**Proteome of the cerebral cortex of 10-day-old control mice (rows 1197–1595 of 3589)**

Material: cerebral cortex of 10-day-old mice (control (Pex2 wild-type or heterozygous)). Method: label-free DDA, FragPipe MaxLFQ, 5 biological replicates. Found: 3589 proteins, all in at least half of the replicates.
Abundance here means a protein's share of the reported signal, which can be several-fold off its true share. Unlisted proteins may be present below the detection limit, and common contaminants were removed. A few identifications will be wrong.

gene	protein	amount (ppm)
Mcu	Calcium uniporter protein, mitochondrial	110
Lta4h	Leukotriene A-4 hydrolase	110
Ogt	UDP-N-acetylglucosamine--peptide N-acetylglucosaminyltransferase 110 kDa subunit	110
Lingo1	Leucine-rich repeat and immunoglobulin-like domain-containing nogo receptor-interacting protein 1	110
Wdr47	WD repeat-containing protein 47	110
Rab4a	Ras-related protein Rab-4A	110
Cyp46a1	Cholesterol 24-hydroxylase	110
Mark3	MAP/microtubule affinity-regulating kinase 3	110
Dync1i2	Cytoplasmic dynein 1 intermediate chain 2	110
Ddx6	Probable ATP-dependent RNA helicase DDX6	110
Gpx4	Phospholipid hydroperoxide glutathione peroxidase GPX4	110
Isoc1	Isochorismatase domain-containing protein 1	110
Eif4a3	Eukaryotic initiation factor 4A-III	110
Gps1	COP9 signalosome complex subunit 1	110
Tceal5	Transcription elongation factor A protein-like 5	110
Prpf19	Pre-mRNA-processing factor 19	110
Nans	N-acetylneuraminate-9-phosphate synthase	110
Plxna3	Plexin-A3	110
Ptprd	Receptor-type tyrosine-protein phosphatase delta	110
Csde1	Cold shock domain-containing protein E1	110
Btf3	Transcription factor BTF3	110
Trappc3	Trafficking protein particle complex subunit 3	110
Rplp1	Large ribosomal subunit protein P1	110
Rpl28	Large ribosomal subunit protein eL28	110
Acot9	Acyl-coenzyme A thioesterase 9, mitochondrial	110
Lancl1	Glutathione S-transferase LANCL1	110
Vars1	Valine--tRNA ligase	110
Gng7	Guanine nucleotide-binding protein G(I)/G(S)/G(O) subunit gamma-7	110
Slc17a7	Vesicular glutamate transporter 1	110
Mblac2	Acyl-coenzyme A thioesterase MBLAC2	110
Igsf8	Immunoglobulin superfamily member 8	110
Bcan	Brevican core protein	110
Mvd	Diphosphomevalonate decarboxylase	110
Erlin2	Erlin-2	110
Ppfia3	Liprin-alpha-3	110
Tln2	Talin-2	110
Timm9	Mitochondrial import inner membrane translocase subunit Tim9	110
Tars1	Threonine--tRNA ligase 1, cytoplasmic	110
Clasp2	CLIP-associating protein 2	110
Timm13	Mitochondrial import inner membrane translocase subunit Tim13	110
Septin9	Septin-9	100
Ezr	Ezrin	100
Prkcsh	Glucosidase 2 subunit beta	100
Dnpep	Aspartyl aminopeptidase	100
Nudt21	Cleavage and polyadenylation specificity factor subunit 5	100
Rps23	Small ribosomal subunit protein uS12	100
Ivd	Isovaleryl-CoA dehydrogenase, mitochondrial	100
Gdpd1	Lysophospholipase D GDPD1	100
Rab3b	Ras-related protein Rab-3B	100
Gcn1	Stalled ribosome sensor GCN1	100
Ube2i	SUMO-conjugating enzyme UBC9	100
Dctn4	Dynactin subunit 4	100
Akr7a2	Aflatoxin B1 aldehyde reductase member 2	100
Pgp	Glycerol-3-phosphate phosphatase	100
Gad2	Glutamate decarboxylase 2	100
Pfdn5	Prefoldin subunit 5	100
Prkce	Protein kinase C epsilon type	100
Nrxn1	Neurexin-1	100
Esd	S-formylglutathione hydrolase	100
Tmx2	Thioredoxin-related transmembrane protein 2	100
Hmox2	Heme oxygenase 2	100
Slc12a6	Solute carrier family 12 member 6	100
Timm50	Mitochondrial import inner membrane translocase subunit TIM50	100
Pycr2	Pyrroline-5-carboxylate reductase 2	100
Pak2	Serine/threonine-protein kinase PAK 2	100
Acyp1	Acylphosphatase-1	100
Slc25a18	Mitochondrial glutamate carrier 2	100
Necab1	N-terminal EF-hand calcium-binding protein 1	100
Lin7c	Protein lin-7 homolog C	100
Agap3	Arf-GAP with GTPase, ANK repeat and PH domain-containing protein 3	100
Trnt1	CCA tRNA nucleotidyltransferase 1, mitochondrial	100
Phpt1	14 kDa phosphohistidine phosphatase	100
Abhd12	Lysophosphatidylserine lipase ABHD12	100
Chchd6	MICOS complex subunit Mic25	100
Nf1	Neurofibromin	100
Rap1gap2	Rap1 GTPase-activating protein 2	100
Ddb1	DNA damage-binding protein 1	100
Kars1	Lysine--tRNA ligase	100
Plcl2	Inactive phospholipase C-like protein 2	100
Homer1	Homer protein homolog 1	100
Adk	Adenosine kinase	100
Strn	Striatin	100
Arpp19	cAMP-regulated phosphoprotein 19	100
Ergic1	Endoplasmic reticulum-Golgi intermediate compartment protein 1	100
Gas7	Growth arrest-specific protein 7	100
Tom1l2	TOM1-like protein 2	100
Twf1	Twinfilin-1	100
Pak1	Serine/threonine-protein kinase PAK 1	100
Snx2	Sorting nexin-2	100
Grk2	Beta-adrenergic receptor kinase 1	100
Oxr1	Oxidation resistance protein 1	100
Mrpl12	Large ribosomal subunit protein bL12m	100
Atcay	Caytaxin	100
Rtcb	RNA-splicing ligase RtcB homolog	100
Rpl35a	Large ribosomal subunit protein eL33	100
Ap3m1	AP-3 complex subunit mu-1	100
Nt5dc3	5'-nucleotidase domain-containing protein 3	100
Eif3e	Eukaryotic translation initiation factor 3 subunit E	100
Me3	NADP-dependent malic enzyme, mitochondrial	100
Eif3k	Eukaryotic translation initiation factor 3 subunit K	99
Ntrk3	NT-3 growth factor receptor	99
Aimp1	Aminoacyl tRNA synthase complex-interacting multifunctional protein 1	99
Bpnt1	3'(2'),5'-bisphosphate nucleotidase 1	99
Yars1	Tyrosine--tRNA ligase, cytoplasmic	99
Psmd5	26S proteasome non-ATPase regulatory subunit 5	99
Serpina1b	Alpha-1-antitrypsin 1-2	99
Neo1	Neogenin	99
Lgalsl	Galectin-related protein	99
Picalm	Phosphatidylinositol-binding clathrin assembly protein	99
Twf2	Twinfilin-2	99
Them4	Acyl-coenzyme A thioesterase THEM4	99
Ssr4	Translocon-associated protein subunit delta	99
Ubap2l	Ubiquitin-associated protein 2-like	99
Tpd52l2	Tumor protein D54	99
Gsn	Gelsolin	98
Qki	KH domain-containing RNA-binding protein QKI	98
Slc8a2	Sodium/calcium exchanger 2	98
Mgst3	Glutathione S-transferase 3, mitochondrial	98
Nucb1	Nucleobindin-1	98
Fxr1	RNA-binding protein FXR1	98
Cops6	COP9 signalosome complex subunit 6	98
Emc4	ER membrane protein complex subunit 4	98
Nlgn3	Neuroligin-3	98
Ppp5c	Serine/threonine-protein phosphatase 5	98
Kif5b	Kinesin-1 heavy chain	98
Fkbp4	Peptidyl-prolyl cis-trans isomerase FKBP4	98
Prps1	Ribose-phosphate pyrophosphokinase 1	97
Nop56	Nucleolar protein 56	97
Dnaja2	DnaJ homolog subfamily A member 2	97
Usp14	Ubiquitin carboxyl-terminal hydrolase 14	97
Hacd3	Very-long-chain (3R)-3-hydroxyacyl-CoA dehydratase 3	97
Hgs	Hepatocyte growth factor-regulated tyrosine kinase substrate	97
Eif5	Eukaryotic translation initiation factor 5	97
Lrpap1	Alpha-2-macroglobulin receptor-associated protein	97
Inpp4a	Inositol polyphosphate-4-phosphatase type I A	97
Ciapin1	Anamorsin	97
Tmx4	Thioredoxin-related transmembrane protein 4	96
Eif3c	Eukaryotic translation initiation factor 3 subunit C	96
Tars3	Threonine--tRNA ligase 2, cytoplasmic	96
Por	NADPH--cytochrome P450 reductase	96
Hnrnpll	Heterogeneous nuclear ribonucleoprotein L-like	95
Kif3b	Kinesin-like protein KIF3B	95
Igsf21	Immunoglobulin superfamily member 21	95
Hdac2	Histone deacetylase 2	95
Ctnna1	Catenin alpha-1	95
Lgals1	Galectin-1	95
Epm2aip1	EPM2A-interacting protein 1	95
Snx27	Sorting nexin-27	95
Cops8	COP9 signalosome complex subunit 8	95
Lsm12	Protein LSM12	95
Nif3l1	NIF3-like protein 1	95
Idh2	Isocitrate dehydrogenase [NADP], mitochondrial	95
Vps26a	Vacuolar protein sorting-associated protein 26A	94
Calb1	Calbindin	94
Nsdhl	Sterol-4-alpha-carboxylate 3-dehydrogenase, decarboxylating	94
Dgki	Diacylglycerol kinase iota	94
Puf60	Poly(U)-binding-splicing factor PUF60	94
Prkar1b	cAMP-dependent protein kinase type I-beta regulatory subunit	94
Xpo1	Exportin-1	94
Gpc1	Glypican-1	94
Git1	ARF GTPase-activating protein GIT1	94
Sgip1	SH3-containing GRB2-like protein 3-interacting protein 1	94
Zc2hc1a	Zinc finger C2HC domain-containing protein 1A	94
Fsd1l	FSD1-like protein	94
G6pdx	Glucose-6-phosphate 1-dehydrogenase X	94
Fgg	Fibrinogen gamma chain	94
Paics	Bifunctional phosphoribosylaminoimidazole carboxylase/phosphoribosylaminoimidazole succinocarboxamide synthetase	93
Snrpe	Small nuclear ribonucleoprotein E	93
Mtdh	Protein LYRIC	93
Srgap2	SLIT-ROBO Rho GTPase-activating protein 2	93
Nsmf	NMDA receptor synaptonuclear signaling and neuronal migration factor	93
Ppm1a	Protein phosphatase 1A	93
Vbp1	Prefoldin subunit 3	92
Bsn	Protein bassoon	92
Lgi1	Leucine-rich glioma-inactivated protein 1	92
Srr	Serine racemase	92
Ptprs	Receptor-type tyrosine-protein phosphatase S	92
Bcat1	Branched-chain-amino-acid aminotransferase, cytosolic	92
Atp6ap1	V-type proton ATPase subunit S1	92
Acsl6	Long-chain-fatty-acid--CoA ligase 6	92
Psme1	Proteasome activator complex subunit 1	91
Clic1	Chloride intracellular channel protein 1	91
Irgq	Immunity-related GTPase family Q protein	91
Erp44	Endoplasmic reticulum resident protein 44	91
Atad3a	ATPase family AAA domain-containing protein 3A	91
Ap1s1	AP-1 complex subunit sigma-1A	91
Kif1a	Kinesin-like protein KIF1A	91
Sf3b1	Splicing factor 3B subunit 1	91
Afdn	Afadin	91
Brk1	Protein BRICK1	91
Nedd4	E3 ubiquitin-protein ligase NEDD4	91
Snrpa	U1 small nuclear ribonucleoprotein A	90
Cmas	N-acylneuraminate cytidylyltransferase	90
Slc7a5	Large neutral amino acids transporter small subunit 1	90
Cnn3	Calponin-3	90
Vcan	Versican core protein	90
Tmed2	Transmembrane emp24 domain-containing protein 2	90
Ppfia2	Liprin-alpha-2	90
Exoc5	Exocyst complex component 5	90
Sh3glb1	Endophilin-B1	90
U2surp	U2 snRNP-associated SURP motif-containing protein	90
Ndufs6	NADH dehydrogenase [ubiquinone] iron-sulfur protein 6, mitochondrial	89
Arhgef2	Rho guanine nucleotide exchange factor 2	89
Caskin1	Caskin-1	89
Wdr37	WD repeat-containing protein 37	89
Gabbr1	Gamma-aminobutyric acid type B receptor subunit 1	89
Sugt1	Protein SGT1 homolog	89
Slc16a1	Monocarboxylate transporter 1	89
Hsd17b4	Peroxisomal multifunctional enzyme type 2	89
Atxn2l	Ataxin-2-like protein	88
Eif2s2	Eukaryotic translation initiation factor 2 subunit 2	88
G3bp1	Ras GTPase-activating protein-binding protein 1	88
Reep1	Receptor expression-enhancing protein 1	88
Rbp1	Retinol-binding protein 1	88
Dynll1	Dynein light chain 1, cytoplasmic	88
Usp7	Ubiquitin carboxyl-terminal hydrolase 7	88
Asns	Asparagine synthetase [glutamine-hydrolyzing]	88
Jmy	Junction-mediating and -regulatory protein	88
Itsn1	Intersectin-1	88
Hnrnpul1	Heterogeneous nuclear ribonucleoprotein U-like protein 1	88
Rhot1	Mitochondrial Rho GTPase 1	88
Cap2	Adenylyl cyclase-associated protein 2	87
Eif3j1	Eukaryotic translation initiation factor 3 subunit J-A	87
Sparcl1	SPARC-like protein 1	87
Nell2	Protein kinase C-binding protein NELL2	87
Cdv3	Protein CDV3	87
Cyp51a1	Lanosterol 14-alpha demethylase	87
Rdx	Radixin	87
Top2b	DNA topoisomerase 2-beta	87
Cstb	Cystatin-B	87
Nmt2	Glycylpeptide N-tetradecanoyltransferase 2	87
Sms	Spermine synthase	87
Clvs1	Clavesin-1	87
Anp32e	Acidic leucine-rich nuclear phosphoprotein 32 family member E	87
Bub3	Mitotic checkpoint protein BUB3	87
Pdcd6	Programmed cell death protein 6	87
Pdxk	Pyridoxal kinase	87
Wdr7	WD repeat-containing protein 7	87
Shank2	SH3 and multiple ankyrin repeat domains protein 2	86
Etfdh	Electron transfer flavoprotein-ubiquinone oxidoreductase, mitochondrial	86
Dync1li2	Cytoplasmic dynein 1 light intermediate chain 2	86
Ruvbl1	RuvB-like 1	86
Gucy1b1	Guanylate cyclase soluble subunit beta-1	86
Tiprl	TIP41-like protein	86
Rph3a	Rabphilin-3A	86
Adss2	Adenylosuccinate synthetase isozyme 2	86
Gatd1	Glutamine amidotransferase-like class 1 domain-containing protein 1	86
Fxr2	RNA-binding protein FXR2	85
Ppme1	Protein phosphatase methylesterase 1	85
Camkk2	Calcium/calmodulin-dependent protein kinase kinase 2	85
Edc4	Enhancer of mRNA-decapping protein 4	85
Pals2	Protein PALS2	85
Srpk2	SRSF protein kinase 2	85
Grm7	Metabotropic glutamate receptor 7	85
Numbl	Numb-like protein	85
Bax	Apoptosis regulator BAX	85
Ndrg1	Protein NDRG1	84
Hdlbp	Vigilin	84
Aifm1	Apoptosis-inducing factor 1, mitochondrial	84
Atp8a1	Phospholipid-transporting ATPase IA	84
Clasp1	CLIP-associating protein 1	84
Gna13	Guanine nucleotide-binding protein subunit alpha-13	84
Armc6	Armadillo repeat-containing protein 6	84
Mtch1	Mitochondrial carrier homolog 1	84
Snx1	Sorting nexin-1	84
Ubfd1	Ubiquitin domain-containing protein UBFD1	84
Septin8	Septin-8	84
Api5	Apoptosis inhibitor 5	84
Src	Proto-oncogene tyrosine-protein kinase Src	83
Ckap5	Cytoskeleton-associated protein 5	83
Cask	Peripheral plasma membrane protein CASK	83
Dhcr7	7-dehydrocholesterol reductase	83
Evl	Ena/VASP-like protein	83
Adgrl1	Adhesion G protein-coupled receptor L1	83
Fam98b	Protein FAM98B	83
Czib	CXXC motif containing zinc binding protein	83
Decr1	2,4-dienoyl-CoA reductase [(3E)-enoyl-CoA-producing], mitochondrial	83
Nasp	Nuclear autoantigenic sperm protein	83
Cpsf6	Cleavage and polyadenylation specificity factor subunit 6	83
Nefh	Neurofilament heavy polypeptide	83
Tmeff1	Tomoregulin-1	83
Txnrd1	Thioredoxin reductase 1, cytoplasmic	83
Sf3a1	Splicing factor 3A subunit 1	83
Nrxn3	Neurexin-3	83
Cops7a	COP9 signalosome complex subunit 7a	83
Psme3	Proteasome activator complex subunit 3	83
Cul2	Cullin-2	83
Parp1	Poly [ADP-ribose] polymerase 1	83
Arcn1	Coatomer subunit delta	82
Pde1b	Dual specificity calcium/calmodulin-dependent 3',5'-cyclic nucleotide phosphodiesterase 1B	82
Adissp	Adipose-secreted signaling protein	82
Lsm2	U6 snRNA-associated Sm-like protein LSm2	82
Chmp5	Charged multivesicular body protein 5	82
Ephb2	Ephrin type-B receptor 2	82
Pkia	cAMP-dependent protein kinase inhibitor alpha	82
Cenpv	Centromere protein V	82
Nae1	NEDD8-activating enzyme E1 regulatory subunit	82
Iqsec1	IQ motif and SEC7 domain-containing protein 1	82
Ak2	Adenylate kinase 2, mitochondrial	81
Atrx	Transcriptional regulator ATRX	81
Cntfr	Ciliary neurotrophic factor receptor subunit alpha	81
Mrps22	Small ribosomal subunit protein mS22	81
Aldh4a1	Delta-1-pyrroline-5-carboxylate dehydrogenase, mitochondrial	81
Sugp2	SURP and G-patch domain-containing protein 2	81
Chchd3	MICOS complex subunit Mic19	81
Gsk3a	Glycogen synthase kinase-3 alpha	81
Nit2	Omega-amidase NIT2	81
Xrn2	5'-3' exoribonuclease 2	81
Uso1	General vesicular transport factor p115	81
Gorasp2	Golgi reassembly-stacking protein 2	81
Gpsm1	G-protein-signaling modulator 1	81
Hip1	Huntingtin-interacting protein 1	81
Rbfox1	RNA binding protein fox-1 homolog 1	80
Efhd2	EF-hand domain-containing protein D2	80
Nudt10	Diphosphoinositol polyphosphate phosphohydrolase 3-alpha	80
Rmdn3	Regulator of microtubule dynamics protein 3	80
Nipsnap3b	Protein NipSnap homolog 3B	80
Tnpo2	Transportin-2	80
Huwe1	E3 ubiquitin-protein ligase HUWE1	80
Lamp1	Lysosome-associated membrane glycoprotein 1	80
Camlg	Guided entry of tail-anchored proteins factor CAMLG	80
Prkra	Interferon-inducible double-stranded RNA-dependent protein kinase activator A	80
Hip1r	Huntingtin-interacting protein 1-related protein	80
Ppp2r5b	Serine/threonine-protein phosphatase 2A 56 kDa regulatory subunit beta isoform	80
Abhd6	Monoacylglycerol lipase ABHD6	80
Rabl6	Rab-like protein 6	79
Ak5	Adenylate kinase isoenzyme 5	79
Epn1	Epsin-1	79
Lrrc47	Leucine-rich repeat-containing protein 47	79
Csrp1	Cysteine and glycine-rich protein 1	79
Slc38a3	Sodium-coupled neutral amino acid transporter 3	79
Aldh7a1	Alpha-aminoadipic semialdehyde dehydrogenase	79
Agap2	Arf-GAP with GTPase, ANK repeat and PH domain-containing protein 2	79
Rangap1	Ran GTPase-activating protein 1	79
Nampt	Nicotinamide phosphoribosyltransferase	78
Uba5	Ubiquitin-like modifier-activating enzyme 5	78
Csnk1a1	Casein kinase I isoform alpha	78
Rbm8a	RNA-binding protein 8A	78
Apex1	DNA repair nuclease/redox regulator APEX1	78
Upf1	Regulator of nonsense transcripts 1	78
Pitpnc1	Cytoplasmic phosphatidylinositol transfer protein 1	78
Gm2a	Ganglioside GM2 activator	78
Prmt8	Protein arginine N-methyltransferase 8	78
Tpm1	Tropomyosin alpha-1 chain	78
Rcn1	Reticulocalbin-1	78
Ssr1	Translocon-associated protein subunit alpha	78
Itih2	Inter-alpha-trypsin inhibitor heavy chain H2	78
Cops5	COP9 signalosome complex subunit 5	78
Fat3	Protocadherin Fat 3	78
Plch2	1-phosphatidylinositol 4,5-bisphosphate phosphodiesterase eta-2	78
Pbdc1	Protein PBDC1	77
Akap12	A-kinase anchor protein 12	77
Ighg	Ig gamma-2A chain C region, A allele	77
Rasal1	RasGAP-activating-like protein 1	77
Tp53bp1	TP53-binding protein 1	77
Gnb2	Guanine nucleotide-binding protein G(I)/G(S)/G(T) subunit beta-2	77
Pycr3	Pyrroline-5-carboxylate reductase 3	77
Clu	Clusterin	77
Sf3b3	Splicing factor 3B subunit 3	77
Timm10	Mitochondrial import inner membrane translocase subunit Tim10	77
Plpbp	Pyridoxal phosphate homeostasis protein	77
Gtf2i	General transcription factor II-I	77
Scn2a	Sodium channel protein type 2 subunit alpha	77
Vta1	Vacuolar protein sorting-associated protein VTA1 homolog	77
Pip4k2a	Phosphatidylinositol 5-phosphate 4-kinase type-2 alpha	77
Tbc1d24	TBC1 domain family member 24	76
Prdx4	Peroxiredoxin-4	76
Cnksr2	Connector enhancer of kinase suppressor of ras 2	76
Ubxn1	UBX domain-containing protein 1	76
Lrrc4b	Leucine-rich repeat-containing protein 4B	76
Ncs1	Neuronal calcium sensor 1	76
M6pr	Cation-dependent mannose-6-phosphate receptor	76
Oga	Protein O-GlcNAcase	76
Eci2	Enoyl-CoA delta isomerase 2	76
Ptpn11	Tyrosine-protein phosphatase non-receptor type 11	76
Ctnnd2	Catenin delta-2	76
Eif4b	Eukaryotic translation initiation factor 4B	75
Pmpcb	Mitochondrial-processing peptidase subunit beta	75
Ctnnd1	Catenin delta-1	75
Tfrc	Transferrin receptor protein 1	75
Ythdf1	YTH domain-containing family protein 1	75
Dmd	Dystrophin	75
Rnmt	mRNA cap guanine-N(7) methyltransferase	75
Copz1	Coatomer subunit zeta-1	75
Copg1	Coatomer subunit gamma-1	75
Grpel1	GrpE protein homolog 1, mitochondrial	75
Lman2	Vesicular integral-membrane protein VIP36	75
Clpp	ATP-dependent Clp protease proteolytic subunit, mitochondrial	75
Acot13	Acyl-coenzyme A thioesterase 13	75
Rap1gap	Rap1 GTPase-activating protein 1	75
Hadh	Hydroxyacyl-coenzyme A dehydrogenase, mitochondrial	75
Aprt	Adenine phosphoribosyltransferase	75
Wbp2	WW domain-binding protein 2	74
Safb	Scaffold attachment factor B1	74
Stmn3	Stathmin-3	74
Vcam1	Vascular cell adhesion protein 1	74
Dhx15	ATP-dependent RNA helicase DHX15	74
Relch	RAB11-binding protein RELCH	74
Rbbp9	Serine hydrolase RBBP9	74